## Homo sapiens TNXA, Putative tenascin-XA [Q16473]

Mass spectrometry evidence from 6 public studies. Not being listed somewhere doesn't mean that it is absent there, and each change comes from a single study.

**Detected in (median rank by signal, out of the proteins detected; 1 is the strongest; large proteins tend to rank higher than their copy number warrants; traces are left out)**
urinary bladder: #850 of 4600 (1 study)
thyroid: #790 of 1900 (1 study)
spleen: #1400 of 3200 (1 study)
pancreatic β-like cell spheroids: #1400 of 2400 (1 study)
medulloblastoma: #3000 of 7200 (1 study)

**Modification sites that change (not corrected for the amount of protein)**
S142 phosphorylation (Q16473): 2 µM rosiglitazone vs solvent control, in differentiated human SGBS adipocytes at day 12: 3x lower (n=4)
S142 phosphorylation (Q16473): differentiated adipocytes (solvent) vs preadipocytes, in differentiated human SGBS adipocytes at day 12 vs human SGBS preadipocytes: 1.9x higher (n=4)